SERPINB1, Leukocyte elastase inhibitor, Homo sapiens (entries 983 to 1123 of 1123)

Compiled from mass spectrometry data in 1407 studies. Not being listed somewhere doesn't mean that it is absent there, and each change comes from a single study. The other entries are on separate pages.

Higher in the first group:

• fibrotic uninvolved airways vs non-fibrotic control airways — airway cells laser-microdissected from human lung tissue sections — 1.6x (n=6)
• fibrotic honeycomb airways vs non-fibrotic control airways — airway cells laser-microdissected from human lung tissue sections — 2.5x (n=6)
• co-culture with neural progenitor cells vs spheroids alone — human MCF-7 breast cancer cells FACS-sorted from 3D spheroids — 1.6x (n=4)
• STARD7 shRNA knockdown vs control shRNA — human MCF7 breast cancer cells — 1.5x (n=3)
• long-term estrogen-deprived (LTED) vs parental, both serum-starved and unstimulated — human MCF7 breast cancer cells — 1.8x (n=3)
• long-term estrogen-deprived (LTED) cells in their own estrogen-free medium vs parental cells in normal medium — human MCF7 breast cancer cells — 1.7x (n=3)
• long-term estrogen deprivation vs parental regular medium — human MCF7 breast cancer cells — 1.7x (n=3)
• palbociclib (7 days) vs DMSO, in serum-containing medium — human MDA-MB-231 breast cancer cells — 3x (n=2)
• palbociclib (7 days) vs DMSO, serum-free medium for the last 24 h — human MDA-MB-231 breast cancer cells — 2.7x (n=3)
• palbociclib (7 days) vs DMSO — serum-free culture medium of human MDA-MB-231 breast cancer cells — 3.2x (n=3)
• MDA-MB-231 triple-negative breast cancer cells vs non-tumorigenic MCF-10A cells — human MDA-MB-231 breast cancer cells vs human MCF-10A breast epithelial cells — 5.8x (n=9)
• radioresistant vs parental (radiosensitive) — human MDA-MB-231 triple-negative breast cancer cells — 3.4x (n=3)
• wild-type FLI1 overexpression vs empty vector — human MEG-01 megakaryoblastic cells — 1.5x (n=4)
• 100 nM crenolanib vs DMSO control — extracellular vesicles secreted by human MOLM-14 acute myeloid leukemia cells — 1.5x (n=3)
• 10 nM crenolanib plus 50 nM HPI-1 vs DMSO control — extracellular vesicles secreted by human MOLM-14 acute myeloid leukemia cells — 1.5x (n=3)
• M1 polarization (LPS + IFN-gamma) vs M2 polarization (IL-4 + IL-13) — in vitro polarized macrophages derived from blood monocytes of healthy donors — 3x (n=3)
• HPV8 E7 expression vs empty vector — human N/TERT keratinocytes grown on fibronectin-coated dishes for 96 h — 1.9x (n=6)
• BCL2 inhibitor (72 h) vs DMSO — human high-grade serous ovarian cancer cells — 1.5x (n=3)
• RMC-7977 (168 h) vs DMSO — human PANC-1 pancreatic cancer cells — 1.8x (n=3)
• day 59 duct-like organoids vs day 13 pancreatic progenitors — pancreatic cells differentiated in vitro from human embryonic stem cell line HUES8 — 3.2x (n=3)
• 500 nM brequinar (7 days) vs DMSO — human PaTu-8902 pancreatic cancer cells — 1.4x (n=3)
• 5 uM brequinar (7 days) vs DMSO — human PaTu-8902 pancreatic cancer cells — 2.4x (n=3)
• PC3 prostate cancer cells vs benign RWPE-1 cells, both in MEM — human PC3 prostate cancer cells vs human RWPE-1 benign prostate epithelial cells — 3.4x (n=3)
• β-boswellic acid (50 µM, 48 h) vs untreated — human PC-3 prostate cancer cells — 1.5x (n=3)
• erythrocytes vs circulating reticulocytes — human erythrocytes isolated from peripheral blood vs human circulating reticulocytes isolated from peripheral blood — 2.3x (n=4)
• day 8 vs day 0 of neuronal induction, 2D culture — human ReNcell neural stem cells differentiated into neurons — 1.5x (n=2)
• day 18 vs day 0 of neuronal induction, 2D culture — human ReNcell neural stem cells differentiated into neurons — 1.7x (n=2)
• miR-195-5p mimic vs negative control mimic — human RKO colorectal cancer cells — 1.8x (n=3)
• CTCF degradation by IAA (48 h) vs untreated — human SEM B-cell acute lymphoblastic leukemia cells carrying an auxin-inducible degron on CTCF — 1.4x (n=3)
• retinoic acid (7 days) vs vehicle — human SH-SY5Y neuroblastoma cells — quantified only in RA 7 d (n=3)
• FT671 vs DMSO, undifferentiated — human SH-SY5Y neuroblastoma cells — 2x (n=3)
• differentiation for 10 days vs undifferentiated, wild type — human SH-SY5Y neuroblastoma cells — 3x (n=3)
• psoriatic lesional skin vs healthy skin — skin biopsies of human volunteers and psoriasis patients — 1.7x (n=5)
• skin incision vs contralateral non-incised skin — skin biopsies of human volunteers — 3.1x (n=21)
• 2 days after wounding vs 1 day after wounding — full-thickness skin biopsies from leg wounds of healthy older adults — 2x (n=14)
• 7 days after wounding vs 1 day after wounding — full-thickness skin biopsies from leg wounds of healthy older adults — 2x (n=14)
• periprosthetic joint infection vs non-infectious arthroplasty failure — sonicate fluid from arthroplasty components removed at revision surgery from people — 5.2x (n=24)
• postoperative leakage vs no leakage, day 3 after surgery — postoperative abdominal drain fluid from patients after pancreatic surgery — 2.1x (n=14)
• SW620 vs SW480 cells — human SW620 colorectal adenocarcinoma cells vs human SW480 colorectal adenocarcinoma cells — 2.5x (n=3)
• chronic vs acute stimulation at day 8 — in vitro stimulated primary human T cells — 1.9x (n=3)
• semantic dementia vs non-demented controls — laser-microdissected grey matter of temporal cortex from human post-mortem brain — 1.6x (n=22)
• early-onset Alzheimer's disease vs age-matched cognitively unimpaired younger controls — post-mortem middle temporal lobe grey matter from human donors — 2x (n=11)
• M1 polarisation (IFN-γ and LPS) vs unpolarised M0 — serum-free conditioned medium from PMA-differentiated human THP-1 macrophages — 1.8x (n=3)
• PMA-differentiated M0 macrophages vs undifferentiated THP-1 monocytes — PMA-differentiated human THP-1 macrophages vs human THP-1 cells — 1.8x (n=3)
• BAP1 overexpression vs control — trophoblast organoids derived from human trophoblast stem cells — 2x (n=3)
• DON vs untreated — human U1 promonocytic cells latently infected with HIV-1 — 1.8x (n=3)
• DON plus prostratin vs untreated — human U1 promonocytic cells latently infected with HIV-1 — 1.6x (n=3)
• reconditioning with whole blood vs decellularized — tissue-engineered human veins — 4.1x (n=15)

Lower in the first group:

• BRAF-inhibitor-resistant A375R vs parental A375, both DMSO-treated — BRAF-inhibitor-resistant human A375R melanoma cells selected with PLX4032 vs human A375 melanoma cells — 1.5x (n=4)
• cisplatin vs dimethylformamide vehicle — human A549 lung carcinoma cells — 1.8x (n=5)
• EBV infection (2 days) vs uninfected — primary B cells isolated from human peripheral blood and cultured — 1.5x (n=3)
• EBV infection (4 days) vs uninfected — primary B cells isolated from human peripheral blood and cultured — 2.4x (n=3)
• EBV infection (7 days) vs uninfected — primary B cells isolated from human peripheral blood and cultured — 2.7x (n=3)
• EBV infection (14 days) vs uninfected — primary B cells isolated from human peripheral blood and cultured — 3.5x (n=3)
• EBV infection (28 days) vs uninfected — primary B cells isolated from human peripheral blood and cultured — 5.1x (n=3)
• BT-549 triple-negative breast cancer cells vs non-tumorigenic MCF-10A cells — human BT-549 breast cancer cells vs human MCF-10A breast epithelial cells — 6x (n=9)
• leukoplakia vs normal-looking adjacent mucosa — buccal mucosa tissue of human patients — 12x (n=4)
• 3D culture vs 2D culture — human C3A hepatocellular carcinoma cells — 1.6x (n=3)
• cortical organoids (IDMA medium) vs undifferentiated iPSCs — 10-week cortical organoids differentiated from human induced pluripotent stem cells vs human induced pluripotent stem cells (UCLiOO017-A-1 line) — quantified only in iPSC (n=3)
• active eosinophilic esophagitis vs controls without active disease — esophageal biopsies from people — 2.6x (n=15)
• Barrett's esophagus vs normal esophagus — esophageal biopsies from humans — 4.4x (n=5)
• eosinophilic esophagitis vs healthy control — esophageal epithelial biopsies from adults — 2x (n=10)
• invasive carcinoma vs FOXJ1-negative epithelium — laser-microdissected epithelial cells from human fallopian tube lesions and high-grade serous carcinoma — 1.7x (n=6)
• gefitinib-resistant HCC827/GR vs parental HCC827 — human HCC827 lung adenocarcinoma cells — 2.2x (n=3)
• CSC-enriched spheroids in serum-free 3D culture vs adherent parental cells in serum-containing medium — human HCT116 colorectal cancer cells — 2.5x (n=3)
• day 11 vs day 7 of culture — human hematopoietic stem cells cultured ex vivo — 2.9x (n=4)
• HNF4A DNA-binding domain deletion vs wild type, at day 16 — immature hepatocytes (day 16 of differentiation) derived from human embryonic stem cells — 1.9x (n=4)
• MG132 (from 2 h after infection) vs no MG132, in vaccinia virus infection at 12 h — human HFFF-TERT fibroblasts — 1.4x (n=3)
• NCGC-6782 (1 µM, 24 h) vs DMSO — human HT-1080 cells — 1.9x (n=4)
• iPSC 201B7 vs parental dermal fibroblasts — human induced pluripotent stem cells 201B7 vs human dermal fibroblasts HDF1388 in culture — 10x (n=3)
• passage 0 vs day 17 of differentiation — human induced pluripotent stem cells differentiated into keratinocytes in culture — 1.7x (n=5)
• pitavastatin plus GGPP vs pitavastatin alone, in BRAF-inhibitor resistant cells — human K029A melanoma cells — 1.3x (n=3)
• LIN28A shRNA knockdown vs scrambled shRNA — human imatinib-resistant ImR K562 cells transduced with shRNA — 1.3x (n=3)
• TGF-β1 (96 h) vs untreated — culture medium of human kidney PDGFRβ+ mesenchymal cells — 1.4x (n=3)
• large cell neuroendocrine carcinoma vs adenocarcinoma — early-stage non-small cell lung cancer tumours — 1.6x (n=10)
• squamous cell carcinoma vs adenocarcinoma — primary non-small cell lung tumours from patients — 1.6x (n=24)
• M1 macrophages vs monocytes — monocyte-derived myeloid cells from healthy human blood donors vs monocytes from healthy human blood donors — 3.5x (n=3)
• M2 macrophages vs monocytes — monocyte-derived myeloid cells from healthy human blood donors vs monocytes from healthy human blood donors — 3.9x (n=3)
• acinar cell carcinoma vs normal — formalin-fixed paraffin-embedded pancreas tissue from people — 2.3x (n=9)
• pancreatoblastoma vs normal — formalin-fixed paraffin-embedded pancreas tissue from people — 3.3x (n=9)
• pancreatic ductal adenocarcinoma vs normal — formalin-fixed paraffin-embedded pancreas tissue from people — 2x (n=9)
• 12 h after enzymatic dissociation vs undissociated monolayer — human induced pluripotent stem cell-derived retinal pigment epithelium monolayers — 1.4x (n=3)
• 48 h after enzymatic dissociation vs undissociated monolayer — human induced pluripotent stem cell-derived retinal pigment epithelium monolayers — 2x (n=3)
• vemurafenib-resistant vs vemurafenib-sensitive parental cells — human RKO colon carcinoma cells — 1.8x (n=7)
• leiomyosarcoma vs undifferentiated pleomorphic sarcoma — formalin-fixed paraffin-embedded soft tissue sarcoma tumours from patients — 1.9x (n=10)
• synovial sarcoma vs undifferentiated pleomorphic sarcoma — formalin-fixed paraffin-embedded soft tissue sarcoma tumours from patients — 1.8x (n=8)
• primary ciliary dyskinesia vs cystic fibrosis before therapy — sputum of adults and adolescents — 2.2x (n=29)
• ELX/TEZ/IVA treatment vs baseline before treatment — sputum of people with cystic fibrosis — 1.6x (n=23)
• oxaliplatin vs untreated, both with scramble siRNA — human SW620 colorectal cancer cells — 1.9x (n=3)
• oxaliplatin vs untreated, both with OGT knockdown — human SW620 colorectal cancer cells — 2.2x (n=3)
• TNF plus Smac mimetic plus IDN-6556 (3 h) vs untreated — culture supernatant of human U937 cells — 2.3x (n=4)
• TNF plus Smac mimetic plus IDN-6556 (7 h) vs untreated — culture supernatant of human U937 cells — 4.4x (n=4)
• IDN-6556 added to TNF plus Smac mimetic (7 h) — culture supernatant of human U937 cells — 3.7x (n=4)
• fibroid vs myometrium — uterine fibroid tissue from women undergoing surgery vs uterine myometrium tissue from women undergoing surgery for uterine fibroids — 1.4x (n=39)
• osteoblastic vs osteolytic prostate cancer bone metastasis — decalcified lumbar vertebral cancellous bone from human cadavers — 1.8x (n=14)

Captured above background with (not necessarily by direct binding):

• RPN11-tag pull-down vs untagged wild-type control, both crosslinked — streptavidin pull-downs from human HCT116 cells — 3.2x (n=2)
• RPN11-biotin pull-down vs untagged wild-type control, not crosslinked — streptavidin pull-downs from human HCT116 cells — quantified only in RPN11 bait (n=2)
• NUDT5 Y74F-3xFlag pull-down vs untagged control pull-down — anti-FLAG pull-downs from human HEK293T cells — 6.1x (n=3, technical repeats)
• 3D spheroids (tumor-initiating cell enriched) vs 2D culture — human L3.6pl pancreatic cancer cells — 1.8x (n=2)
• probe-labelled vs no-probe control, in normal tumor-adjacent tissue — normal tumor-adjacent lung tissue of non-small cell lung cancer patients — 2x (n=10)
• GFP-VPS4a pull-down vs GFP control pull-down — anti-GFP pull-downs from human U2OS cells — quantified only in VPS4a bait (n=3)

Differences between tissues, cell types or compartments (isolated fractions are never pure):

• late vs early endosomes, infected without amphotericin B — Homo sapiens A549 cells — 4.8x higher (n=3)
• density fraction 4 (endo-lysosomal-enriched EVs) vs fraction 1 (plasma membrane-enriched EVs) — extracellular vesicles isolated by density gradient from postmortem brain tissue of individuals with Alzheimer's disease — 2.4x lower (n=8)
• density fraction 7 (mitochondria-enriched EVs) vs fraction 4 (endo-lysosomal-enriched EVs) — extracellular vesicles isolated by density gradient from postmortem brain tissue of individuals with Alzheimer's disease — 1.7x lower (n=8)
• density fraction 8 vs fraction 1 — extracellular vesicles isolated by density gradient from postmortem brain tissue of individuals with Alzheimer's disease — 6.4x lower (n=5)
• immune-enriched vs tumor-enriched cellular neighborhood — archival FFPE triple-negative breast cancer tissue, laser-microdissected cellular neighborhoods — 5.2x higher (n=4)
• CAF secretome vs colorectal cancer cell secretome — Homo sapiens culture medium — 1.7x lower (n=9)
• nucleus vs cytosol, resting cells — Homo sapiens CD4+ T cells — 4.6x lower (n=3)
• membrane/organelle fraction vs cytosol, resting cells — Homo sapiens CD4+ T cells — 3.6x lower (n=3)
• exomeres vs extracellular vesicle pellet, 2D culture — conditioned medium of human DiFi colorectal cancer cells — 3.6x higher (n=3)
• supermeres vs extracellular vesicle pellet, 2D culture — conditioned medium of human DiFi colorectal cancer cells — 6.4x higher (n=3)
• supermeres vs extracellular vesicle pellet, 3D culture — conditioned medium of human DiFi colorectal cancer cells — 2.6x higher (n=3)
• FOXJ1-positive vs FOXJ1-negative epithelium — laser-microdissected epithelial cells from human fallopian tube lesions and high-grade serous carcinoma — 1.9x higher (n=25)
• fibroblastic foci vs IPF alveoli — laser-capture microdissected formalin-fixed lung tissue from humans — 2.9x lower (n=12)
• fibroblasts vs iPSCs — Homo sapiens — 4.6x higher (n=3)
• foreskin fibroblasts vs H9 embryonic stem cells — Homo sapiens — 2x higher (n=3)
• foreskin fibroblasts vs HS980 embryonic stem cells — Homo sapiens — 2.1x higher (n=3)
• tumor cell regions vs cancer-associated fibroblast regions — Homo sapiens — 1.7x higher (n=3)
• immortalized HCMEC/D3 cells vs primary HBMVEC — Homo sapiens — 2.3x lower (n=3)
• HCT116 vs HCT15 cells, both with BSA vehicle — Homo sapiens — 2x lower (n=6)
• HepG2 cells vs PH5CH hepatocytes — Homo sapiens — 2.3x higher (n=3)
• HLE cells vs PH5CH hepatocytes — Homo sapiens — 5.3x lower (n=3)
• HT-29 cells vs iPSCs — Homo sapiens — 9.6x higher (n=3)
• Huh-7 Lunet hepatoma cells vs HEK293 cells — Homo sapiens — 22x higher (n=4)
• HUVECs vs iPSCs — Homo sapiens — 4.2x higher (n=3)
• KURAMOCHI vs CAOV3 cells — Homo sapiens — 1.9x lower (n=6)
• blood vessels vs alveoli — laser-microdissected formalin-fixed paraffin-embedded lung sections from people with idiopathic pulmonary fibrosis — 2.8x lower (n=3)
• MoVes vs small EVs — extracellular vesicles from human MDA-MB-231 breast cancer cells — 1.6x higher (n=3)
• monocytes vs CD8+ T cells — Homo sapiens — 4.8x higher (n=4)
• ductal organoids vs exocrine tissue — Homo sapiens — 5.1x higher (n=2)
• islets vs exocrine tissue, non-pregnant — Homo sapiens — 3x lower (n=6)
• RKO cells vs iPSCs — Homo sapiens — 1.8x higher (n=3)
• skull vs vertebra — Homo sapiens — 1.6x lower (n=15)
• tumor cell compartment vs stroma compartment, primary tumor — Homo sapiens — 2x higher (n=12)
• small extracellular vesicles vs cell lysate — human SW480 colorectal cancer cells — 1.9x higher (n=3)
• large extracellular vesicles vs cell lysate — human SW480 colorectal cancer cells — 2.3x higher (n=3)
• small membrane-bound remnants vs cell lysate — human SW480 colorectal cancer cells — 1.6x higher (n=3)
• large extracellular vesicles vs cell lysate — human SW620 colorectal cancer cells — 1.6x higher (n=3)
• fibroblast-like synoviocytes vs mesenchymal stromal cells — Homo sapiens — 2.4x higher (n=5)
• synovial fluid vs blood plasma — Homo sapiens — 5.9x higher (n=9)
• white matter vs cortex in control brain — laser-microdissected formalin-fixed post-mortem human brain tissue — 3.7x higher (n=3)